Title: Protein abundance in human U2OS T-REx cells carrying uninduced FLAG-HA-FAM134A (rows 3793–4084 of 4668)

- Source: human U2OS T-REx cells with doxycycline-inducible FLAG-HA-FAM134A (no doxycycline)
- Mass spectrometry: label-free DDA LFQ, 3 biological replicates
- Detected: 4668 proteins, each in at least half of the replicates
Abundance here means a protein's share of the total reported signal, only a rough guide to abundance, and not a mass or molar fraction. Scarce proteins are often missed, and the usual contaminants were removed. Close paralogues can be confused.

rank	symbol	description	abundance (ppm)	seen_in
3793	WDR13	WD repeat-containing protein 13	6.2	3/3
3794	CAMSAP2	Calmodulin-regulated spectrin-associated protein 2	6.2	3/3
3795	UBAP1	Ubiquitin-associated protein 1	6.2	3/3
3796	LMAN2L	VIP36-like protein	6.2	3/3
3797	TRMT1L	tRNA (guanine(27)-N(2))-dimethyltransferase	6.2	3/3
3798	NCBP2	Nuclear cap-binding protein subunit 2	6.2	3/3
3799	SPAG1	Sperm-associated antigen 1	6.2	3/3
3800	KICS2	KICSTOR subunit 2	6.2	3/3
3801	CNOT7	CCR4-NOT transcription complex subunit 7	6.2	3/3
3802	RPP38	Ribonuclease P protein subunit p38	6.2	3/3
3803	CFAP99	Cilia- and flagella-associated protein 99	6.2	3/3
3804	GSK3A	Glycogen synthase kinase-3 alpha	6.2	3/3
3805	PLEKHO2	Pleckstrin homology domain-containing family O member 2	6.1	3/3
3806	BCKDK	Branched-chain alpha-ketoacid dehydrogenase kinase	6.1	3/3
3807	RABAC1	Prenylated Rab acceptor protein 1	6.1	3/3
3808	WDR55	WD repeat-containing protein 55	6.1	3/3
3809	OBSL1	Obscurin-like protein 1	6.1	3/3
3810	NSMAF	Protein FAN	6.1	3/3
3811	AGK	Acylglycerol kinase, mitochondrial	6.1	3/3
3812	KAT8	Histone acetyltransferase KAT8	6.1	3/3
3813	RAP2C	Ras-related protein Rap-2c	6.1	3/3
3814	BNIP1	Vesicle transport protein SEC20	6.1	3/3
3815	MSRA	Mitochondrial peptide methionine sulfoxide reductase	6.1	3/3
3816	PRAF2	PRA1 family protein 2	6.1	3/3
3817	GID8	Glucose-induced degradation protein 8 homolog	6.1	3/3
3818	MPP1	55 kDa erythrocyte membrane protein	6.1	3/3
3819	TBC1D9B	TBC1 domain family member 9B	6	3/3
3820	AASS	Alpha-aminoadipic semialdehyde synthase, mitochondrial	6	3/3
3821	GPATCH11	G patch domain-containing protein 11	6	3/3
3822	POGLUT2	Protein O-glucosyltransferase 2	6	3/3
3823	TSSC4	U5 small nuclear ribonucleoprotein TSSC4	6	3/3
3824	MPDU1	Mannose-P-dolichol utilization defect 1 protein	6	3/3
3825	UTP25	U3 small nucleolar RNA-associated protein 25 homolog	6	3/3
3826	RABL2B/RABL2A	Rab-like protein 2B	6	3/3
3827	MAVS	Mitochondrial antiviral-signaling protein	6	3/3
3828	CCNDBP1	Cyclin-D1-binding protein 1	6	3/3
3829	RLIG1	RNA ligase 1	6	3/3
3830	PDRG1	p53 and DNA damage-regulated protein 1	6	3/3
3831	SEPTIN6	Septin-6	6	3/3
3832	AKT2	RAC-beta serine/threonine-protein kinase	6	3/3
3833	ARHGEF40	Rho guanine nucleotide exchange factor 40	6	3/3
3834	SAP18	Histone deacetylase complex subunit SAP18	6	3/3
3835	DPH1	2-(3-amino-3-carboxypropyl)histidine synthase subunit 1	5.9	3/3
3836	STK38L	Serine/threonine-protein kinase 38-like	5.9	3/3
3837	TRRAP	Transformation/transcription domain-associated protein	5.9	3/3
3838	RAD1	Cell cycle checkpoint protein RAD1	5.9	3/3
3839	SMIM12	Small integral membrane protein 12	5.9	3/3
3840	TMEM33	Transmembrane protein 33	5.9	3/3
3841	CGGBP1	CGG triplet repeat-binding protein 1	5.9	3/3
3842	ZC3H18	Zinc finger CCCH domain-containing protein 18	5.9	3/3
3843	DENND10/DENND10P1	DENN domain-containing protein 10	5.9	3/3
3844	NCK1	SH2/SH3 adapter protein NCK1	5.9	3/3
3845	ISY1	Pre-mRNA-splicing factor ISY1 homolog	5.9	3/3
3846	PDCD4	Programmed cell death protein 4	5.9	3/3
3847	ACSS2	Acetyl-coenzyme A synthetase, cytoplasmic	5.8	3/3
3848	ZNF638	Zinc finger protein 638	5.8	3/3
3849	DAB2	Disabled homolog 2	5.8	3/3
3850	NRGN	Neurogranin	5.8	3/3
3851	NDE1/NDEL1	Nuclear distribution protein nudE homolog 1	5.8	3/3
3852	ATN1	Atrophin-1	5.8	3/3
3853	DNASE2	Deoxyribonuclease-2-alpha	5.8	3/3
3854	NSMCE2	E3 SUMO-protein ligase NSE2	5.8	3/3
3855	ZMAT2	Zinc finger matrin-type protein 2	5.8	3/3
3856	PGM2L1	Glucose 1,6-bisphosphate synthase	5.8	3/3
3857	NUP210	Nuclear pore membrane glycoprotein 210	5.8	3/3
3858	MRGBP	MRG/MORF4L-binding protein	5.8	3/3
3859	TRUB2	Pseudouridylate synthase TRUB2, mitochondrial	5.8	3/3
3860	TIMP1	Metalloproteinase inhibitor 1	5.8	3/3
3861	PAXX	Protein PAXX	5.8	3/3
3862	EPN1	Epsin-1	5.8	3/3
3863	ZNF598	E3 ubiquitin-protein ligase ZNF598	5.7	3/3
3864	GM2A	Ganglioside GM2 activator	5.7	3/3
3865	KCTD21	BTB/POZ domain-containing protein KCTD21	5.7	3/3
3866	DCAF8L2	DDB1- and CUL4-associated factor 8-like protein 2	5.7	3/3
3867	UBTF	Nucleolar transcription factor 1	5.7	3/3
3868	TSPO	Translocator protein	5.7	2/3
3869	FRMD8	FERM domain-containing protein 8	5.7	3/3
3870	DDX54	ATP-dependent RNA helicase DDX54	5.7	3/3
3871	HSPA12A	Heat shock 70 kDa protein 12A	5.7	3/3
3872	PPIC	Peptidyl-prolyl cis-trans isomerase C	5.7	3/3
3873	FBXO3	F-box only protein 3	5.7	3/3
3874	DPH6	Diphthine--ammonia ligase	5.7	3/3
3875	MAEA	E3 ubiquitin-protein transferase MAEA	5.7	3/3
3876	GEMIN2	Gem-associated protein 2	5.7	3/3
3877	FTSJ1	tRNA (cytidine(32)/guanosine(34)-2'-O)-methyltransferase	5.7	3/3
3878	RABL3	Rab-like protein 3	5.7	3/3
3879	IGF1R	Insulin-like growth factor 1 receptor	5.7	3/3
3880	MED23	Mediator of RNA polymerase II transcription subunit 23	5.6	3/3
3881	PIP4K2B	Phosphatidylinositol 5-phosphate 4-kinase type-2 beta	5.6	3/3
3882	DPY19L1	Protein C-mannosyl-transferase DPY19L1	5.6	3/3
3883	R3HCC1	R3H and coiled-coil domain-containing protein 1	5.6	3/3
3884	CD47	Leukocyte surface antigen CD47	5.6	3/3
3885	RBL1	Retinoblastoma-like protein 1	5.6	3/3
3886	GEMIN7	Gem-associated protein 7	5.6	3/3
3887	ARHGAP5	Rho GTPase-activating protein 5	5.6	3/3
3888	EMC10	ER membrane protein complex subunit 10	5.6	3/3
3889	FOXK2	Forkhead box protein K2	5.6	3/3
3890	CTCF	Transcriptional repressor CTCF	5.6	3/3
3891	IVNS1ABP	Influenza virus NS1A-binding protein	5.6	3/3
3892	CENPH	Centromere protein H	5.6	3/3
3893	STARD13	StAR-related lipid transfer protein 13	5.6	3/3
3894	CD2BP2	CD2 antigen cytoplasmic tail-binding protein 2	5.6	3/3
3895	NEDD4L	E3 ubiquitin-protein ligase NEDD4-like	5.6	3/3
3896	F3	Tissue factor	5.5	3/3
3897	ATG4B	Cysteine protease ATG4B	5.5	3/3
3898	MED29	Mediator of RNA polymerase II transcription subunit 29	5.5	3/3
3899	TAP2	Antigen peptide transporter 2	5.5	3/3
3900	TXNL4B	Thioredoxin-like protein 4B	5.5	3/3
3901	CRNN	Cornulin	5.5	3/3
3902	RNPS1	RNA-binding protein with serine-rich domain 1	5.5	3/3
3903	POLR3D	DNA-directed RNA polymerase III subunit RPC4	5.5	2/3
3904	UGT8	2-hydroxyacylsphingosine 1-beta-galactosyltransferase	5.5	3/3
3905	COX16	Cytochrome c oxidase assembly protein COX16 homolog, mitochondrial	5.5	3/3
3906	SAMD4B	Protein Smaug homolog 2	5.4	3/3
3907	SETD3	Actin-histidine N-methyltransferase	5.4	3/3
3908	ERCC2	General transcription and DNA repair factor IIH helicase subunit XPD	5.4	3/3
3909	ABCB1/ABCB4	ATP-dependent translocase ABCB1	5.4	3/3
3910	DIP2B	Disco-interacting protein 2 homolog B	5.4	3/3
3911	GPAT4	Glycerol-3-phosphate acyltransferase 4	5.4	3/3
3912	COX7A2	Cytochrome c oxidase subunit 7A2, mitochondrial	5.4	3/3
3913	KLC4	Kinesin light chain 4	5.4	2/3
3914	FAM118A	Protein FAM118A	5.4	3/3
3915	TUT4	Terminal uridylyltransferase 4	5.4	3/3
3916	RGS10	Regulator of G-protein signaling 10	5.4	3/3
3917	GPAA1	GPI-anchor transamidase component GPAA1	5.4	3/3
3918	FLYWCH2	FLYWCH family member 2	5.4	3/3
3919	QRSL1	Glutamyl-tRNA(Gln) amidotransferase subunit A, mitochondrial	5.4	3/3
3920	CPS1	Carbamoyl-phosphate synthase [ammonia], mitochondrial	5.4	3/3
3921	OS9	Protein OS-9	5.4	3/3
3922	PMF1	Polyamine-modulated factor 1	5.4	3/3
3923	GLI2/GLI3	Zinc finger protein GLI2	5.4	3/3
3924	CASP4	Caspase-4	5.4	3/3
3925	TIMM8B	Mitochondrial import inner membrane translocase subunit Tim8 B	5.4	3/3
3926	RALY	RNA-binding protein Raly	5.4	3/3
3927	LEMD3	Inner nuclear membrane protein Man1	5.4	3/3
3928	BCKDHA	2-oxoisovalerate dehydrogenase subunit alpha, mitochondrial	5.4	3/3
3929	EPB41L5	Band 4.1-like protein 5	5.4	3/3
3930	OTULINL	Inactive ubiquitin thioesterase OTULINL	5.4	3/3
3931	TAF15	TATA-binding protein-associated factor 2N	5.4	3/3
3932	WDR33	pre-mRNA 3' end processing protein WDR33	5.3	3/3
3933	WBP4	WW domain-binding protein 4	5.3	3/3
3934	GTF2A1	Transcription initiation factor IIA subunit 1	5.3	3/3
3935	MRPL52	Large ribosomal subunit protein mL52	5.3	3/3
3936	VPS41	Vacuolar protein sorting-associated protein 41 homolog	5.3	3/3
3937	ATPAF2	ATP synthase mitochondrial F1 complex assembly factor 2	5.3	2/3
3938	UNC119B	Protein unc-119 homolog B	5.3	3/3
3939	BCL9L	B-cell CLL/lymphoma 9-like protein	5.3	3/3
3940	NCS1	Neuronal calcium sensor 1	5.3	3/3
3941	NSRP1	Nuclear speckle splicing regulatory protein 1	5.3	3/3
3942	TAX1BP3	Tax1-binding protein 3	5.3	3/3
3943	SIPA1	Signal-induced proliferation-associated protein 1	5.3	3/3
3944	MIEN1	Migration and invasion enhancer 1	5.3	3/3
3945	STARD4	StAR-related lipid transfer protein 4	5.3	3/3
3946	NTAQ1	Protein N-terminal glutamine amidohydrolase	5.3	3/3
3947	STAG1	Cohesin subunit SA-1	5.3	3/3
3948	PROSER2	Proline and serine-rich protein 2	5.3	3/3
3949	CD99	CD99 antigen	5.2	3/3
3950	LNPEP	Leucyl-cystinyl aminopeptidase	5.2	3/3
3951	SAMD4A	Protein Smaug homolog 1	5.2	3/3
3952	OIP5	Protein Mis18-beta	5.2	3/3
3953	SP100	Nuclear autoantigen Sp-100	5.2	3/3
3954	FAM20B	Glycosaminoglycan xylosylkinase	5.2	3/3
3955	COG5	Conserved oligomeric Golgi complex subunit 5	5.2	3/3
3956	AURKAIP1	Small ribosomal subunit protein mS38	5.2	3/3
3957	SAP30	Histone deacetylase complex subunit SAP30	5.2	3/3
3958	ARHGAP35	Rho GTPase-activating protein 35	5.2	3/3
3959	TOMM22	Mitochondrial import receptor subunit TOM22 homolog	5.2	3/3
3960	MTHFS	5-formyltetrahydrofolate cyclo-ligase	5.1	3/3
3961	CPD	Carboxypeptidase D	5.1	3/3
3962	TRIM65	E3 ubiquitin-protein ligase TRIM65	5.1	3/3
3963	MAP4K5	Mitogen-activated protein kinase kinase kinase kinase 5	5.1	3/3
3964	GIT2	ARF GTPase-activating protein GIT2	5.1	3/3
3965	RAB12	Ras-related protein Rab-12	5.1	3/3
3966	WWP2	NEDD4-like E3 ubiquitin-protein ligase WWP2	5.1	3/3
3967	RUSF1	RUS family member 1	5.1	3/3
3968	DHCR7	7-dehydrocholesterol reductase	5.1	3/3
3969	SMARCAL1	SWI/SNF-related matrix-associated actin-dependent regulator of chromatin subfamily A-like protein 1	5	3/3
3970	CLP1	Polyribonucleotide 5'-hydroxyl-kinase Clp1	5	3/3
3971	RICTOR	Rapamycin-insensitive companion of mTOR	5	3/3
3972	NUBPL	Iron-sulfur cluster transfer protein NUBPL	5	3/3
3973	LUZP1	Leucine zipper protein 1	5	3/3
3974	CC2D1A	Coiled-coil and C2 domain-containing protein 1A	5	3/3
3975	FNBP4	Formin-binding protein 4	5	3/3
3976	PANK4	4'-phosphopantetheine phosphatase	5	3/3
3977	RAD9A	Cell cycle checkpoint control protein RAD9A	5	3/3
3978	LSR	Lipolysis-stimulated lipoprotein receptor	5	3/3
3979	ZFYVE1	Zinc finger FYVE domain-containing protein 1	5	3/3
3980	EHHADH	Peroxisomal bifunctional enzyme	5	3/3
3981	LRRC8E	Volume-regulated anion channel subunit LRRC8E	5	3/3
3982	CEBPZOS	Protein CEBPZOS	5	3/3
3983	AFG2B	ATPase family gene 2 protein homolog B	5	3/3
3984	DOCK5	Dedicator of cytokinesis protein 5	4.9	3/3
3985	TOMM40	Mitochondrial import receptor subunit TOM40 homolog	4.9	3/3
3986	PPFIA1/PPFIA2	Liprin-alpha-1	4.9	3/3
3987	ARGLU1	Arginine and glutamate-rich protein 1	4.9	3/3
3988	USP34	Ubiquitin carboxyl-terminal hydrolase 34	4.9	3/3
3989	NAA40	N-alpha-acetyltransferase 40	4.9	3/3
3990	SNX7	Sorting nexin-7	4.8	3/3
3991	INTS10	Integrator complex subunit 10	4.8	3/3
3992	TRIP4	Activating signal cointegrator 1	4.8	3/3
3993	ZNHIT2	Zinc finger HIT domain-containing protein 2	4.8	3/3
3994	FLCN	Folliculin	4.8	3/3
3995	NDUFB1	NADH dehydrogenase [ubiquinone] 1 beta subcomplex subunit 1	4.8	3/3
3996	KCTD9	BTB/POZ domain-containing protein KCTD9	4.8	3/3
3997	HSCB	Iron-sulfur cluster co-chaperone protein HscB	4.8	3/3
3998	ASB6	Ankyrin repeat and SOCS box protein 6	4.8	3/3
3999	PAAF1	Proteasomal ATPase-associated factor 1	4.8	3/3
4000	TBC1D24	TBC1 domain family member 24	4.8	3/3
4001	C5orf22	UPF0489 protein C5orf22	4.8	2/3
4002	ITPRIP	Inositol 1,4,5-trisphosphate receptor-interacting protein	4.8	3/3
4003	KIF5C	Kinesin heavy chain isoform 5C	4.8	3/3
4004	TRIR	Telomerase RNA component interacting RNase	4.7	3/3
4005	OPLAH	5-oxoprolinase	4.7	3/3
4006	DSCC1	Sister chromatid cohesion protein DCC1	4.7	3/3
4007	CBWD3	COBW domain-containing protein 5	4.7	3/3
4008	SAP130	Histone deacetylase complex subunit SAP130	4.7	3/3
4009	NCAPG2	Condensin-2 complex subunit G2	4.7	3/3
4010	YOD1	Ubiquitin thioesterase OTU1	4.7	3/3
4011	KNL1	Outer kinetochore KNL1 complex subunit KNL1	4.7	3/3
4012	BUB1	Mitotic checkpoint serine/threonine-protein kinase BUB1	4.7	3/3
4013	WDR73	Integrator complex assembly factor WDR73	4.7	3/3
4014	ARFIP2	Arfaptin-2	4.7	2/3
4015	HELB	DNA helicase B	4.7	3/3
4016	KATNA1	Katanin p60 ATPase-containing subunit A1	4.7	2/3
4017	RUFY3	Protein RUFY3	4.7	3/3
4018	DVL2	Segment polarity protein dishevelled homolog DVL-2	4.7	3/3
4019	CLK3	Dual specificity protein kinase CLK3	4.7	3/3
4020	ZFAND1	AN1-type zinc finger protein 1	4.7	3/3
4021	WEE1	Wee1-like protein kinase	4.7	3/3
4022	TUBA4A	Tubulin alpha-4A chain	4.6	2/3
4023	H2BC21/H2BC3/H2BC17/…	Histone H2B type 2-E	4.6	3/3
4024	FAM83G	Protein FAM83G	4.6	3/3
4025	BCAS3	BCAS3 microtubule associated cell migration factor	4.6	3/3
4026	CARS2	Probable cysteine--tRNA ligase, mitochondrial	4.6	3/3
4027	CEPT1	Choline/ethanolaminephosphotransferase 1	4.6	3/3
4028	EPS8	Epidermal growth factor receptor kinase substrate 8	4.6	3/3
4029	POMP	Proteasome maturation protein	4.6	3/3
4030	PLCB2	1-phosphatidylinositol 4,5-bisphosphate phosphodiesterase beta-2	4.6	3/3
4031	INTS4	Integrator complex subunit 4	4.6	3/3
4032	LCMT2	tRNA wybutosine-synthesizing protein 4	4.6	3/3
4033	AIDA	Axin interactor, dorsalization-associated protein	4.6	3/3
4034	ATE1	Arginyl-tRNA--protein transferase 1	4.6	3/3
4035	PIAS4	E3 SUMO-protein ligase PIAS4	4.6	3/3
4036	TOX4	TOX high mobility group box family member 4	4.6	3/3
4037	SCAMP2	Secretory carrier-associated membrane protein 2	4.6	2/3
4038	MRRF	Ribosome-recycling factor, mitochondrial	4.6	2/3
4039	TMEM205	Transmembrane protein 205	4.6	3/3
4040	SEC11A	Signal peptidase complex catalytic subunit SEC11A	4.6	3/3
4041	ASDURF	ASNSD1 upstream open reading frame protein	4.6	3/3
4042	PELP1	Proline-, glutamic acid- and leucine-rich protein 1	4.6	3/3
4043	LDLRAP1	Low density lipoprotein receptor adapter protein 1	4.6	3/3
4044	TAF9B/TAF9	Transcription initiation factor TFIID subunit 9B	4.6	3/3
4045	HERC2	E3 ubiquitin-protein ligase HERC2	4.6	3/3
4046	DCAF6	DDB1- and CUL4-associated factor 6	4.6	3/3
4047	ALG2	Alpha-1,3/1,6-mannosyltransferase ALG2	4.6	3/3
4048	PDP1	[Pyruvate dehydrogenase [acetyl-transferring]]-phosphatase 1, mitochondrial	4.6	3/3
4049	CEMIP2	Cell surface hyaluronidase CEMIP2	4.6	3/3
4050	POLE2	DNA polymerase epsilon subunit 2	4.5	3/3
4051	FAM133B/FAM133A	Protein FAM133B	4.5	3/3
4052	MORF4L2	Mortality factor 4-like protein 2	4.5	3/3
4053	FERMT1	Fermitin family homolog 1	4.5	3/3
4054	ANTXR1	Anthrax toxin receptor 1	4.5	3/3
4055	HNRNPUL2	Heterogeneous nuclear ribonucleoprotein U-like protein 2	4.5	3/3
4056	OTUD7B	OTU domain-containing protein 7B	4.5	3/3
4057	SMIM20	Small integral membrane protein 20	4.5	3/3
4058	RMND5A	E3 ubiquitin-protein transferase RMND5A	4.5	3/3
4059	INPP5F	Phosphatidylinositide phosphatase SAC2	4.5	3/3
4060	VPS26B	Vacuolar protein sorting-associated protein 26B	4.5	3/3
4061	EMC4	ER membrane protein complex subunit 4	4.5	3/3
4062	CCM2	Cerebral cavernous malformations 2 protein	4.5	3/3
4063	HECTD3	E3 ubiquitin-protein ligase HECTD3	4.5	3/3
4064	TIMM17A/TIMM17B	Mitochondrial import inner membrane translocase subunit Tim17-A	4.5	3/3
4065	LRRC57	Leucine-rich repeat-containing protein 57	4.5	3/3
4066	SNRNP27	U4/U6.U5 small nuclear ribonucleoprotein 27 kDa protein	4.5	3/3
4067	BRIP1	Fanconi anemia group J protein	4.5	3/3
4068	DNAAF2	Protein kintoun	4.5	3/3
4069	ABI2	Abl interactor 2	4.5	3/3
4070	FBXL12	F-box/LRR-repeat protein 12	4.5	3/3
4071	MTG1	Mitochondrial ribosome-associated GTPase 1	4.5	3/3
4072	RPP25L	Ribonuclease P protein subunit p25-like protein	4.5	3/3
4073	PACS1	Phosphofurin acidic cluster sorting protein 1	4.5	3/3
4074	LIAS	Lipoyl synthase, mitochondrial	4.4	3/3
4075	SEZ6L2	Seizure 6-like protein 2	4.4	3/3
4076	SCO2	Protein SCO2 homolog, mitochondrial	4.4	2/3
4077	ALKBH4	Alpha-ketoglutarate-dependent dioxygenase alkB homolog 4	4.4	2/3
4078	PRKAB1	5'-AMP-activated protein kinase subunit beta-1	4.4	3/3
4079	SPAST	Spastin	4.4	3/3
4080	ACBD6	Acyl-CoA-binding domain-containing protein 6	4.4	3/3
4081	SEC14L1	SEC14-like protein 1	4.4	3/3
4082	ZNF658/ZNF892	Zinc finger protein 658	4.4	2/3
4083	CTNNBIP1	Beta-catenin-interacting protein 1	4.4	3/3
4084	C19orf25	UPF0449 protein C19orf25	4.4	3/3